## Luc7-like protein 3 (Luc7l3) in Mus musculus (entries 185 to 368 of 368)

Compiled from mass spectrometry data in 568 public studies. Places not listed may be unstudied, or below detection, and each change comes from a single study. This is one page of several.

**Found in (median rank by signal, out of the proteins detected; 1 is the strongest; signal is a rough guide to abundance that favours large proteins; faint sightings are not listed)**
RIL-175 cells; no. 1200 of 1900 (1 study)
cortical cultures; no. 1900 of 4200 (1 study)
bone marrow-derived macrophages; no. 2300 of 6200 (7 studies, 1100 to 2800)
hippocampal neurons; no. 2500 of 7300 (2 studies, 2200 to 2700)
proximal colon; no. 2300 of 5900 (1 study)
intestinal crypts; no. 1800 of 3800 (2 studies)
lung; no. 2300 of 6000 (16 studies, middle half 2000 to 2700)
marginal zone B cells; no. 2100 of 4900 (1 study)
splenic marginal zone B cells; no. 2100 of 4900 (1 study)
cultured microglia; no. 2500 of 7000 (1 study)
blastocyst; no. 2100 of 5100 (2 studies, 1400 to 2800)
liver sinusoidal endothelial cells; no. 2400 of 6500 (1 study)
heart; no. 2100 of 4600 (12 studies, middle half 1900 to 2700)
J774A.1 cells; no. 2300 of 5900 (1 study)
kidney; no. 2300 of 5800 (18 studies, middle half 1800 to 2500)
skeletal muscle; no. 2100 of 4600 (5 studies, 1900 to 5100)
intestinal epithelial cells; no. 2600 of 7300 (1 study)
cerebral cortex; no. 2400 of 6300 (9 studies, middle half 1900 to 2700)
colon; no. 2800 of 8200 (4 studies, 2400 to 3600)
primary neurons; no. 3000 of 9200 (1 study)
Hoxb8-derived macrophages; no. 2200 of 5100 (2 studies, 2100 to 2400)
bone marrow-derived dendritic cells; no. 1800 of 3200 (1 study)
activated T cells; no. 1500 of 2300 (1 study)
liver; no. 2300 of 5400 (58 studies, middle half 1900 to 2900)
sublingual gland; no. 2000 of 3900 (1 study)
3T3-L1 adipocytes; no. 1500 of 2200 (1 study)
dorsal root ganglion; no. 2900 of 7900 (3 studies, 2600 to 3600)
lens; no. 1800 of 3200 (1 study)
small intestine epithelium; no. 2100 of 4200 (2 studies, 2100 to 2200)
cultured hippocampal neurons; no. 2200 of 4400 (1 study)
preosteoclasts; no. 2500 of 5600 (1 study)
nucleus pulposus; no. 2200 of 4300 (1 study)
brain; no. 2600 of 6000 (26 studies, middle half 2100 to 3200)
C2C12 cells; no. 2600 of 6100 (2 studies, 2200 to 3000)
hippocampus; no. 2500 of 5400 (14 studies, middle half 2000 to 3400)
osteoclasts; no. 2000 of 3400 (1 study)
submandibular gland; no. 2100 of 3900 (1 study)
small intestine; no. 2600 of 6000 (2 studies, 2500 to 2700)
cortical thymic epithelial cells; no. 1800 of 2900 (1 study)
oocytes; no. 2100 of 3700 (3 studies, 1800 to 2200)
aorta; no. 2400 of 4800 (1 study)
cecum; no. 2200 of 4200 (1 study)
cortico-hippocampal neurons; no. 2200 of 4000 (1 study)
muscle-tendon junction; no. 2000 of 3400 (1 study)
prefrontal cortex; no. 2800 of 6200 (3 studies, 2400 to 3700)
thoracic aorta; no. 3100 of 7900 (1 study)
gastric epithelial cells; no. 2300 of 4400 (1 study)
MIN6 cells; no. 2600 of 5600 (2 studies, 1700 to 3600)
brown adipose tissue; no. 2600 of 5300 (6 studies, 1400 to 4300)
heart left ventricle; no. 2100 of 3500 (2 studies, 1700 to 2500)
C2C12 myotubes; no. 2600 of 5400 (2 studies, 2400 to 2800)
sperm; no. 2400 of 4200 (1 study)
alveolar macrophages; no. 2300 of 4000 (1 study)
liver endothelial cells; no. 2400 of 4100 (1 study)
forepaw; no. 2200 of 3500 (1 study)
calvaria; no. 2500 of 4600 (1 study)
tenocytes; no. 3000 of 6200 (1 study)
full-grown oocytes; no. 2400 of 3800 (2 studies, 2300 to 2500)
pericytes; no. 2800 of 5000 (1 study)
BMA3.1A7 cells; no. 3000 of 5500 (1 study)
sciatic nerve; no. 3300 of 7100 (2 studies, 2700 to 4000)
morula; no. 2700 of 4300 (2 studies, 1700 to 3600)
kidney tubules; no. 3200 of 6100 (2 studies, 3100 to 3300)
kidney glomerulus; no. 3900 of 8800 (1 study)
left atrium; no. 3000 of 5300 (2 studies, 2900 to 3200)
right atrium; no. 3100 of 5500 (2 studies, 2900 to 3400)
circle of Willis; no. 2700 of 4000 (1 study)
gonadal adipose tissue; no. 3500 of 6400 (1 study)
right ventricle; no. 3100 of 4900 (3 studies, 2800 to 3500)
colon (Mus musculus with Citrobacter rodentium); no. 3100 of 4700 (1 study)
subcutaneous white adipose tissue; no. 3700 of 6100 (3 studies, 3300 to 3900)
hippocampal graft (Homo sapiens with Mus musculus); no. 4100 of 7600 (1 study)
hypothalamus; no. 4000 of 7100 (2 studies, 3700 to 4400)
visceral adipose tissue; no. 4500 of 8700 (1 study)
soleus muscle; no. 3400 of 5000 (2 studies, 3200 to 3500)
left ventricle; no. 3400 of 4900 (3 studies, 2900 to 3700)
epididymal white adipose tissue; no. 3800 of 6200 (3 studies, 1800 to 4700)
glomeruli; no. 4800 of 9700 (1 study)
nucleus accumbens; no. 3700 of 5400 (1 study)
subcutaneous adipose tissue; no. 4900 of 8700 (1 study)

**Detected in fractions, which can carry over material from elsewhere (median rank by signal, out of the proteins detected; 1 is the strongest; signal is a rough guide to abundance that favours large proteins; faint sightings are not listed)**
liver, pericentric heterochromatin; no. 160 of 2100 (1 study)
embryonic stem cells, nuclear extract; no. 260 of 3200 (2 studies, 180 to 350)
early differentiated embryonic stem cells, chromatin; no. 310 of 4200 (1 study)
embryonic stem cells, cell surface; no. 150 of 1000 (1 study)
liver, nucleus; no. 280 of 2800 (1 study)
M1 myeloid leukemia cells, cell surface; no. 170 of 990 (1 study)
embryonic fibroblasts, chromatin gradient fraction 2; no. 240 of 1900 (1 study)
embryonic stem cells, chromatin; no. 320 of 3300 (6 studies, 75 to 770)
embryonic stem cells, nucleus; no. 370 of 4200 (3 studies, 280 to 690)
iKras PDAC cells, RNA-bound proteins (OOPS interface); no. 280 of 2200 (1 study)
forebrain excitatory neurons, nucleus; no. 280 of 2100 (1 study)
pachytene/diplotene/diakinesis spermatocytes, chromatin; no. 300 of 2000 (1 study)
epiblast stem cells, chromatin; no. 470 of 4000 (1 study)
pluripotent stem cells, chromatin; no. 560 of 5600 (1 study)
embryonic fibroblasts, chromatin gradient fraction 3; no. 260 of 990 (1 study)
embryonic fibroblasts, chromatin gradient fraction 4; no. 360 of 1900 (1 study)
MH-S cells, extracellular vesicles; no. 580 of 4300 (1 study)
retina outer nuclear layer, outer nuclear layer; no. 530 of 3200 (1 study)
brain, nucleus; no. 540 of 3100 (1 study)
macrophages, ribosomes; no. 410 of 1400 (1 study)
SCLC cells, extracellular vesicles; no. 560 of 2300 (1 study)
bone marrow, cytoplasm; no. 1100 of 7300 (1 study)
stem cells, chromatin; no. 870 of 4600 (1 study)
embryonic stem cells, mitotic chromosomes; no. 840 of 3100 (1 study)
pancreas, soluble fraction; no. 970 of 4000 (1 study)
brain, pericentric heterochromatin; no. 820 of 2800 (1 study)
liver, nuclear extract; no. 1500 of 6500 (1 study)
cortical neuron soma, soma; no. 1500 of 5800 (1 study)
kidney, nuclear extract; no. 1800 of 7200 (1 study)
gonadal white adipocytes, culture medium; no. 1900 of 6900 (1 study)
bone marrow, membranes; no. 2100 of 8500 (1 study)
C2C12 cells, cytoplasm; no. 1900 of 6900 (1 study)
brain microvessels, microvascular fragments; no. 2300 of 9100 (1 study)

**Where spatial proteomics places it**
nucleus, non-chromatin; E14TG2a cells

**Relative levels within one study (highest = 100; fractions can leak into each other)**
kidney 100, liver 90, brain 52
blastocyst 100, morula 51, 8-cell embryo 42, MII oocytes 38, down to late 1-cell embryo 30
liver pericentric heterochromatin 100, liver nucleus 58, brain nucleus 21, brain pericentric heterochromatin 6
microglia 100, BV-2 cells 21, cultured microglia 18
liver 100, bone marrow 96, large intestine 88, spleen 88, down to heart 31
paw skin 100, dorsal root ganglion 74, dorsal spinal cord 51, sciatic nerve 31
fractions of neural stem cells: nucleus 100, whole 41, cytosol 28
cerebellum 100, olfactory bulb 61, frontal cortex 50, septum 45, down to striatum 38

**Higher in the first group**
secreted proteins in concentrated culture supernatant of mouse 9091 pancreatic cancer cells; trametinib plus nintedanib (3 days) vs untreated: 2.9x (n=3)
secreted proteins in concentrated culture supernatant of mouse 9091 pancreatic cancer cells; trametinib plus nintedanib (7 days) vs untreated: 3.8x (n=3)
blastocysts from C57BL/6J female x PWK/PhJ male mice, cultured in vitro from 8-cell embryos vs full-grown oocytes of C57BL/6J female mice; blastocyst vs full-grown oocyte: 5.3x (n=2)
cultured mouse cells with mutant ZNG1 vs cultured mouse cells with wild-type ZNG1; ZNG1 mutant vs wild type, both with Beng50: 2.1x (n=4)
mouse embryonic fibroblasts and early iPSC colonies during reprogramming with Yamanaka factors; day 3 vs day 0 of reprogramming, wild-type: 1.6x (n=3)
epididymal visceral white adipose tissue of mice; 8 weeks high-fat diet vs 8 weeks regular chow: 3.7x (n=5)
epididymal visceral white adipose tissue of mice; 4 weeks high-fat diet then 4 weeks chow vs 8 weeks regular chow: 3.3x (n=5)
intestinal epithelial cells isolated from the colon of mice; wild-type Citrobacter rodentium infection vs uninfected: 1.3x (n=2)
kidney of adult mice; unilateral ureteral obstruction vs sham operation: 1.5x (n=5)
mouse embryonic fibroblast (MEF) cells; osmotic stress (sucrose 450 mosm/L, 24 h) vs control medium, both mock transfected: 2x (n=5)
mouse embryonic fibroblast (MEF) cells; osmotic stress (sucrose 450 mosm/L, 24 h) vs control medium, both Bpgm knockdown: 1.8x (n=5)
oocyte-like cells (mini-oocytes) induced in culture from mouse embryonic stem cells vs fully grown oocytes collected from ovaries of mice; 4F mini-oocytes (day 21) vs in vivo fully grown oocytes: 1.9x (n=3)
right ventricle of mice; Pkp2 conditional knockout vs control: 1.4x (n=5)
superior mesenteric artery of 14-week-old mice; smooth muscle-specific LRP1 knockout vs wild type: 2.4x (n=4)

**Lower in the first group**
primary B cells from mouse lymph nodes; activated vs naive: 3.4x (n=3)
brain of C57BL/6J mice; 4 weeks vs 1 week of age: 1.6x (n=9)
mouse embryonic fibroblasts and early iPSC colonies during reprogramming with Yamanaka factors; CYLD-deficient vs wild-type, day 4 of reprogramming: 1.6x (n=3)
chromatin purified by SPACE from 46C mouse embryonic stem cells; 2i + LIF medium vs serum + LIF medium: 1.6x (n=2)
heart tissue of mice; heterozygous Chchd10 mutant knock-in vs wild type: 1.7x (n=4)
neutrophils differentiated from mouse Hoxb8 cells for 4 days vs mouse Hoxb8 cell-derived progenitors, before differentiation; day 4 neutrophils vs day 0 progenitors, control cells: 1.8x (n=3)
kidney of C57BL/6J mice; 4 weeks vs 1 week of age: 1.5x (n=10)
whole lenses of postnatal day 1 C57BL/6J mice vs whole lenses of embryonic day 15.5 C57BL/6J mice; postnatal day 1 vs embryonic day 15.5, wild type: 1.3x (n=3)
liver of mice; HPRT1 DsiRNA lipid nanoparticles vs no lipid nanoparticles, LDLR knockout: 1.6x (n=3)
CD11b-positive microglia isolated from cerebrum of mice; APP NL-G-F knock-in vs wild type, 12 months old: 2.9x (n=3)
oocytes isolated from mouse ovaries; postnatal day 5 vs day 2: 1.8x (n=6)
oocytes isolated from mouse ovaries; postnatal day 15 vs day 10: 2x (n=6)
pancreatic islets of female mice; beta-cell Vps41 knockout vs floxed control: 1.6x (n=3)

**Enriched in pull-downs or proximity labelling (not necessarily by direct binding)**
beta-TC3 mouse pancreatic beta cells; SMNDC1 pull-down vs control pull-down: quantified only in SMNDC1 IP (n=2)
brain tissue of wild-type and R6/2 Huntington's disease model mice, co-immunoprecipitation; anti-RBM5 rabbit antibody pull-down vs no-antibody control, wild type: 10x (n=4)
brain tissue of wild-type and R6/2 Huntington's disease model mice, co-immunoprecipitation; anti-RBM5 mouse antibody pull-down vs no-antibody control, R6/2 model: 3x (n=4)
anti-PKA phospho-substrate (RRXS/T) pull-downs from wild-type mouse brain; PKA phospho-substrate antibody pull-down vs IgG control: quantified only in PKA substrate IP (n=4)
BioID streptavidin pull-downs from cultured mouse cortical neurons; MECP2 BioID pull-down vs luciferase BioID control: 3.3x (n=3)
anti-GR ChIP pull-downs from mouse embryonic fibroblasts; anti-GR pull-down vs IgG pull-down, in wild-type cells: 2.5x (n=3)
ChIP pull-downs of crosslinked chromatin from mouse R1E embryonic stem cells; TRF2 ChIP vs IgG ChIP: 8.1x (n=4)
anti-GR chromatin pull-downs from liver of mice on a high-fat diet vs anti-IgG chromatin pull-downs from liver of mice on a high-fat diet; GR ChIP vs IgG ChIP, high-fat diet: 2.8x (n=3)
ChIP pull-downs of crosslinked chromatin from mouse liver; TRF2 ChIP vs IgG ChIP: 18x (n=4)
anti-pSer2-RNAPII immunoprecipitates from mouse embryonic fibroblasts vs anti-IgG control immunoprecipitates from mouse embryonic fibroblasts; pSer2-RNAPII pull-down vs IgG control: quantified only in pSer2-RNAPII IP (n=3)
RIME antibody pull-downs from mouse Neuro-2a cells; anti-ARGLU1 pull-down vs IgG, both dexamethasone-treated: quantified only in ARGLU1 dexamethasone (n=2)
lysates of differentiated mouse Neuro-2a cells; TRAK RNA probe pull-down vs FLUC RNA probe pull-down: 2x (n=4)
chromatin from ovaries of 8-week-old C57BL/6 mice; FOXL2 antibody pull-down vs no-antibody control, 8 weeks: quantified only in 8 wk FOXL2 (n=4)

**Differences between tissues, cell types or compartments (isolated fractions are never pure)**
Mus musculus; brain capillary fraction vs whole brain lysate: 1.8x higher (n=4)
Mus musculus; isolated brain endothelial cells vs full brain tissue: 2.8x higher (n=4)
Mus musculus; cerebellum vs frontal cortex: 1.8x higher (n=8)
Mus musculus; dentate gyrus granule cells vs CA pyramidal cells: 2.4x higher (n=2)
Mus musculus; kidney vs brain: 1.9x higher (n=2)
Mus musculus; liver vs brain: 1.7x higher (n=2)
Mus musculus nuclear extract; lung vs liver, ZT7: 2.3x lower (n=3)
mouse neural stem cells; nucleus vs whole cell input: 2.4x higher (n=4)
mouse neural stem cells; nucleus vs cytosol: 3.5x higher (n=4)
Mus musculus; outer nuclear layer vs photoreceptor segments, in control mice: 6.6x higher (n=6)
Mus musculus T-cell blasts; TIS vs parental cell lysate: 2.3x lower (n=3)
Mus musculus T-cell blasts; exosomes vs parental cell lysate: 2.2x lower (n=3)
Mus musculus T-cell blasts; TIS vs parental cell lysate: 3.3x lower (n=3)
Mus musculus T-cell blasts; exosomes vs parental cell lysate: 7.5x lower (n=3)

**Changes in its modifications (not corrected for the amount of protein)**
S115 phosphorylation (Q5SUF2): mouse Ba/F3 pro-B cells expressing JAK2; JAK2 V617F vs wild-type JAK2, both untreated: 2.7x higher (n=4)
S115 phosphorylation (Q5SUF2): mouse Ba/F3 pro-B cells expressing JAK2; EPO vs untreated, wild-type JAK2: 2.4x higher (n=4)
S115 phosphorylation (Q5SUF2): mouse Ba/F3 pro-B cells expressing JAK2; ruxolitinib and EPO vs EPO alone, wild-type JAK2: 1.7x lower (n=4)
S115 phosphorylation (Q5SUF2): cultured hippocampal neurons from mouse embryos (DIV21); high KCl (56 mM, 5 min) vs low KCl (5.6 mM, 5 min): 2.1x higher (n=4)
S431 phosphorylation (Q5SUF2): mouse Ba/F3 pro-B cells expressing JAK2 V617F; Ybx1 shRNA knockdown vs non-targeting shRNA: 1.9x lower (n=4)
T238 phosphorylation (Q5SUF2): mouse Ba/F3 pro-B cells expressing JAK2 V617F; Ybx1 shRNA knockdown vs non-targeting shRNA: 1.9x higher (n=4)
T303 phosphorylation (Q5SUF2): mouse 3T3-L1 adipocytes differentiated in culture; insulin (100 nM, 10 min) vs no insulin, in dexamethasone-treated cells: 4x lower (n=4)
T303 phosphorylation (Q5SUF2): mouse 3T3-L1 adipocytes differentiated in culture; chronic insulin vs untreated, both insulin-stimulated: 2.7x lower (n=4)